Helicobacter pylori rpsO Small ribosomal subunit protein uS15 [Q9ZM39]

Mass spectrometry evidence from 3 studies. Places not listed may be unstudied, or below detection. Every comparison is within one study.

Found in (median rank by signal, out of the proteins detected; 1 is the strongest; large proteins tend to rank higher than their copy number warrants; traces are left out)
* cultured cells; #230 of 1100 (3 studies, 110 to 240)

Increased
* shaving supernatant of live Helicobacter pylori strain J99 cells | trypsin shaving vs no trypsin, 10 min, unfixed cells | 1.8× (n=4)
* shaving supernatant of live Helicobacter pylori strain J99 cells | trypsin shaving vs no trypsin, 20 min, unfixed cells | 2.3× (n=4)
* shaving supernatant of live Helicobacter pylori strain J99 cells | trypsin shaving vs no trypsin, 30 min, unfixed cells | 5.3× (n=4)